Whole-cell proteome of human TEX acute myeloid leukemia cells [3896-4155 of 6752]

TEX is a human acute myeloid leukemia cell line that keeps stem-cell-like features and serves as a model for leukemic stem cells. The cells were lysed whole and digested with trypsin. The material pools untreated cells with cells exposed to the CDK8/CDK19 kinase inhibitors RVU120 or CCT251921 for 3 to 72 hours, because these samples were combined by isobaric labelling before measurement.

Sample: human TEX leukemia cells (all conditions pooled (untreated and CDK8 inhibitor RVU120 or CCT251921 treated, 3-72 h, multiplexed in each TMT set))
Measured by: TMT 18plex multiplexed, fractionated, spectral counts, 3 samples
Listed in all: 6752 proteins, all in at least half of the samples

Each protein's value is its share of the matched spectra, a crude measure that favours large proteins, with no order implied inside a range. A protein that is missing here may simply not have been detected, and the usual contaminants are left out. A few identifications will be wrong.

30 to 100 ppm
Gene	Protein name
ABHD12	Lysophosphatidylserine lipase ABHD12
ACADS	Short-chain specific acyl-CoA dehydrogenase, mitochondrial
ADA2	Adenosine deaminase 2
ADAP1	Arf-GAP with dual PH domain-containing protein 1
ALDH3A2	Aldehyde dehydrogenase family 3 member A2
ALKBH5	RNA demethylase ALKBH5
AP5B1	AP-5 complex subunit beta-1
ARFGEF2	Brefeldin A-inhibited guanine nucleotide-exchange protein 2
ARNT/ARNT2	Aryl hydrocarbon receptor nuclear translocator
ARRDC1	Arrestin domain-containing protein 1
ATG16L1	Autophagy-related protein 16-1
ATG7	Ubiquitin-like modifier-activating enzyme ATG7
ATP11C	Phospholipid-transporting ATPase IG
BAG4	BAG family molecular chaperone regulator 4
BAIAP2	BAR/IMD domain-containing adapter protein 2
BCAP29	B-cell receptor-associated protein 29
BCAS3	BCAS3 microtubule associated cell migration factor
BEND3	BEN domain-containing protein 3
BLTP3A	Bridge-like lipid transfer protein family member 3A
BMI1/PCGF2	Polycomb complex protein BMI-1
BMP2K	BMP-2-inducible protein kinase
C17orf75	Protein Njmu-R1
C1orf50	Uncharacterized protein C1orf50
C8orf33	UPF0488 protein C8orf33
CAAP1	Caspase activity and apoptosis inhibitor 1
CAMSAP1	Calmodulin-regulated spectrin-associated protein 1
CANT1	Soluble calcium-activated nucleotidase 1
CASP8	Caspase-8
CBX1	Chromobox protein homolog 1
CBX2	Chromobox protein homolog 2
CCNL1	Cyclin-L1
CCNL2	Cyclin-L2
CCS	Copper chaperone for superoxide dismutase
CDS2	Phosphatidate cytidylyltransferase 2
CHMP5	Charged multivesicular body protein 5
CIAO1	Probable cytosolic iron-sulfur protein assembly protein CIAO1
CLEC5A	C-type lectin domain family 5 member A
CLPTM1L	Lipid scramblase CLPTM1L
CNOT7	CCR4-NOT transcription complex subunit 7
CNPY4	Protein canopy homolog 4
COA7	Cytochrome c oxidase assembly factor 7
COMMD10	COMM domain-containing protein 10
COMMD6	COMM domain-containing protein 6
COPS7A	COP9 signalosome complex subunit 7a
COX15	Heme A synthase COX15
CRYL1	Lambda-crystallin homolog
CTBS	Di-N-acetylchitobiase
CTTNBP2	Cortactin-binding protein 2
CWF19L2	CWF19-like protein 2
DAXX	Death domain-associated protein 6
DCAF8L1/DCAF8	DDB1- and CUL4-associated factor 8-like protein 1
DDRGK1	DDRGK domain-containing protein 1
DENND4B	DENN domain-containing protein 4B
DHCR7	7-dehydrocholesterol reductase
DIABLO	Diablo IAP-binding mitochondrial protein
DIS3L	DIS3-like exonuclease 1
DNAJC17	DnaJ homolog subfamily C member 17
DNMT3A	DNA (cytosine-5)-methyltransferase 3A
DOCK6	Dedicator of cytokinesis protein 6
DR1	Protein Dr1
DSN1	Kinetochore-associated protein DSN1 homolog
DST	Dystonin
DYNLRB2/DYNLRB1	Dynein light chain roadblock-type 2
EBF4/EBF3/EBF2/…	Transcription factor COE4
EGFL7	Epidermal growth factor-like protein 7
EIF1AD	Probable RNA-binding protein EIF1AD
EIF4EBP1	Eukaryotic translation initiation factor 4E-binding protein 1
ELP4	Elongator complex protein 4
ENDOG	Endonuclease G, mitochondrial
ERCC4	DNA repair endonuclease XPF
ERCC6	DNA excision repair protein ERCC-6
FAM3C	Protein FAM3C
FAR2	Fatty acyl-CoA reductase 2
FBXO22	F-box only protein 22
FBXO4	F-box only protein 4
FBXW11	F-box/WD repeat-containing protein 11
GAMT	Guanidinoacetate N-methyltransferase
GBP1/GBP2	Guanylate-binding protein 1
GCAT	2-amino-3-ketobutyrate coenzyme A ligase, mitochondrial
GID8	Glucose-induced degradation protein 8 homolog
GM2A	Ganglioside GM2 activator
GMPPB	Mannose-1-phosphate guanylyltransferase catalytic subunit beta
GNB2/LZTS2	Guanine nucleotide-binding protein G(I)/G(S)/G(T) subunit beta-2
GPCPD1	Glycerophosphocholine phosphodiesterase GPCPD1
HARS2	Histidine--tRNA ligase, mitochondrial
HAUS2	HAUS augmin-like complex subunit 2
HDDC3	Guanosine-3',5'-bis(diphosphate) 3'-pyrophosphohydrolase MESH1
HLA-DPA1	HLA class II histocompatibility antigen, DP alpha 1 chain
HPF1	Putative histone PARylation factor 1-like
HPS1	BLOC-3 complex member HPS1
HPS6	BLOC-2 complex member HPS6
HVCN1	Voltage-gated hydrogen channel 1
IL17RA	Interleukin-17 receptor A
INPP4A	Inositol polyphosphate-4-phosphatase type I A
INPP5J/INPP5K	Phosphatidylinositol 4,5-bisphosphate 5-phosphatase A
INSR	Insulin receptor
INTS5	Integrator complex subunit 5
ISG15	Ubiquitin-like protein ISG15
ISG20L2	Interferon-stimulated 20 kDa exonuclease-like 2
ITPK1	Inositol-tetrakisphosphate 1-kinase
KAT2A/KAT2B	Histone acetyltransferase KAT2A
KDM1B	Lysine-specific histone demethylase 2
KDM5A	Lysine-specific demethylase 5A
KIAA0319L	Dyslexia-associated protein KIAA0319-like protein
KLF16	Krueppel-like factor 16
KPNA3	Importin subunit alpha-4
LAMTOR2	Ragulator complex protein LAMTOR2
LCK/FYN/YES1/…	Tyrosine-protein kinase Lck
LRRC41	Leucine-rich repeat-containing protein 41
LRRC58	Leucine-rich repeat-containing protein 58
LXN	Latexin
LYL1	Protein lyl-1
LYPLAL1	Lysophospholipase-like protein 1
MAEA	E3 ubiquitin-protein transferase MAEA
MAN1A2	Mannosyl-oligosaccharide 1,2-alpha-mannosidase IB
MAN2B2	Epididymis-specific alpha-mannosidase
MEAF6	Chromatin modification-related protein MEAF6
MED18	Mediator of RNA polymerase II transcription subunit 18
MED28	Mediator of RNA polymerase II transcription subunit 28
MED29	Mediator of RNA polymerase II transcription subunit 29
MED8	Mediator of RNA polymerase II transcription subunit 8
MEMO1	Protein MEMO1
METTL1	tRNA (guanine-N(7)-)-methyltransferase
MICAL3	[F-actin]-monooxygenase MICAL3
MLYCD	Malonyl-CoA decarboxylase, mitochondrial
MNAT1	CDK-activating kinase assembly factor MAT1
MOCS3	Adenylyltransferase and sulfurtransferase MOCS3
MON1B	Vacuolar fusion protein MON1 homolog B
MROH1	Maestro heat-like repeat-containing protein family member 1
MRPL51	Large ribosomal subunit protein mL51
MRPS14	Small ribosomal subunit protein uS14m
MT-ATP8	ATP synthase F(0) complex subunit 8
MTMR14	Phosphatidylinositol-3,5-bisphosphate 3-phosphatase MTMR14
MTR	Methionine synthase
MTRR	Methionine synthase reductase
MTX2	Metaxin-2
NCBP2L/NCBP2	Nuclear cap-binding protein subunit 2-like
NCDN	Neurochondrin
NDUFA2	NADH dehydrogenase [ubiquinone] 1 alpha subcomplex subunit 2
NEDD4/HECW1/NEDD4L/…	E3 ubiquitin-protein ligase NEDD4
NEK7	Serine/threonine-protein kinase Nek7
NIN	Ninein
NIT1	Deaminated glutathione amidase
NMNAT1	Nicotinamide/nicotinic acid mononucleotide adenylyltransferase 1
NSUN4	5-cytosine rRNA methyltransferase NSUN4
NSUN6	tRNA (cytosine(72)-C(5))-methyltransferase NSUN6
NTHL1	Endonuclease III-like protein 1
NUBPL	Iron-sulfur cluster transfer protein NUBPL
NUDT2	Bis(5'-nucleosyl)-tetraphosphatase [asymmetrical]
NUDT8	Mitochondrial coenzyme A diphosphatase NUDT8
NUMB	Protein numb homolog
PAAF1	Proteasomal ATPase-associated factor 1
PAK4/PAK5	Serine/threonine-protein kinase PAK 4
PALM	Paralemmin-1
PAN2	PAN2-PAN3 deadenylation complex catalytic subunit PAN2
PASK	PAS domain-containing serine/threonine-protein kinase
PDP1	[Pyruvate dehydrogenase [acetyl-transferring]]-phosphatase 1, mitochondrial
PEA15	Astrocytic phosphoprotein PEA-15
PHPT1	14 kDa phosphohistidine phosphatase
PIK3AP1	Phosphoinositide 3-kinase adapter protein 1
PNISR	Arginine/serine-rich protein PNISR
POLR2F	DNA-directed RNA polymerases I, II, and III subunit RPABC2
POP4	Ribonuclease P protein subunit p29
PRC1	Protein regulator of cytokinesis 1
PRRC2B	Protein PRRC2B
PSMB10	Proteasome subunit beta type-10
PSMG3	Proteasome assembly chaperone 3
PSMG4	Proteasome assembly chaperone 4
PTMS	Parathymosin
PTPRJ	Receptor-type tyrosine-protein phosphatase eta
RAB4B	Ras-related protein Rab-4B
RAB5A	Ras-related protein Rab-5A
RABEPK	Rab9 effector protein with kelch motifs
RABL2A/RABL2B	Rab-like protein 2A
RANBP6	Ran-binding protein 6
RAP1A	Ras-related protein Rap-1A
RAPGEF1	Rap guanine nucleotide exchange factor 1
RCOR3	REST corepressor 3
RING1	E3 ubiquitin-protein ligase RING1
RINT1	RAD50-interacting protein 1
RMND5A	E3 ubiquitin-protein transferase RMND5A
RNF149	E3 ubiquitin-protein ligase RNF149
RPP25L	Ribonuclease P protein subunit p25-like protein
RPP40	Ribonuclease P protein subunit p40
RPRD2	Regulation of nuclear pre-mRNA domain-containing protein 2
RRN3P1/RRN3	Putative RRN3-like protein RRN3P1
RTTN	Rotatin
SAAL1	Protein SAAL1
SAP130	Histone deacetylase complex subunit SAP130
SELPLG	P-selectin glycoprotein ligand 1
SERF2	Small EDRK-rich factor 2
SETMAR	Histone-lysine N-methyltransferase SETMAR
SFN	14-3-3 protein sigma
SFXN2	Sideroflexin-2
SHPK	Sedoheptulokinase
SIGIRR	Single Ig IL-1-related receptor
SKA1	SKA complex subunit 1
SLC12A7	Solute carrier family 12 member 7
SLC16A1	Monocarboxylate transporter 1
SNX18	Sorting nexin-18
SP1	Transcription factor Sp1
SPC24	Kinetochore protein Spc24
SPCS1	Signal peptidase complex subunit 1
SRPK2/SRPK3	SRSF protein kinase 2
ST6GAL1	Beta-galactoside alpha-2,6-sialyltransferase 1
STK38L	Serine/threonine-protein kinase 38-like
STX18	Syntaxin-18
TADA3	Transcriptional adapter 3
TCF4/TCF12	Transcription factor 4
TCN1	Transcobalamin-1
TFB2M	Dimethyladenosine transferase 2, mitochondrial
TFCP2/TFCP2L1	Alpha-globin transcription factor CP2
THG1L	Probable tRNA(His) guanylyltransferase
TIMM21	Mitochondrial import inner membrane translocase subunit Tim21
TIMMDC1	Complex I assembly factor TIMMDC1, mitochondrial
TIMP1	Metalloproteinase inhibitor 1
TMA7	Translation machinery-associated protein 7
TMED4	Transmembrane emp24 domain-containing protein 4
TMEM33	Transmembrane protein 33
TMT1A	Thiol S-methyltransferase TMT1A
TNFAIP1/KCTD13/KCTD10	BTB/POZ domain-containing adapter for CUL3-mediated RhoA degradation protein 2
TNFRSF1A	Tumor necrosis factor receptor superfamily member 1A
TOLLIP	Toll-interacting protein
TPM1	Tropomyosin alpha-1 chain
TPRKB	EKC/KEOPS complex subunit TPRKB
TPST2	Protein-tyrosine sulfotransferase 2
TRAPPC1	Trafficking protein particle complex subunit 1
TRMT10A	tRNA methyltransferase 10 homolog A
TSPAN15	Tetraspanin-15
TTC7B	Tetratricopeptide repeat protein 7B
TTC9C	Tetratricopeptide repeat protein 9C
TTI2	TELO2-interacting protein 2
TTK	Dual specificity protein kinase TTK
TTYH3	Protein tweety homolog 3
UBA5	Ubiquitin-like modifier-activating enzyme 5
UBE2F	NEDD8-conjugating enzyme UBE2F
UBE2T	Ubiquitin-conjugating enzyme E2 T
UBL5	Ubiquitin-like protein 5
UBP1	Upstream-binding protein 1
UBR3	E3 ubiquitin-protein ligase UBR3
UCKL1	Uridine-cytidine kinase-like 1
UQCC2	Ubiquinol-cytochrome c reductase complex assembly factor 2
USP1	Ubiquitin carboxyl-terminal hydrolase 1
UVRAG	UV radiation resistance-associated gene protein
VPS13D	Intermembrane lipid transfer protein VPS13D
VPS37B	Vacuolar protein sorting-associated protein 37B
WARS2	Tryptophan--tRNA ligase, mitochondrial
WDR26	WD repeat-containing protein 26
WDR4	tRNA (guanine-N(7)-)-methyltransferase non-catalytic subunit WDR4
WDR89	WD repeat-containing protein 89
ZC3HAV1L	Zinc finger CCCH-type antiviral protein 1-like
ZFPM1	Zinc finger protein ZFPM1
ZFY/ZFX/ZNF711	Zinc finger Y-chromosomal protein
ZNF417	Zinc finger protein 417
ZNF428	Zinc finger protein 428
ZNF462	Zinc finger protein 462
ZNF579	Zinc finger protein 579
ZNF593	Zinc finger protein 593
ZNF644	Zinc finger protein 644
ZNF830	Zinc finger protein 830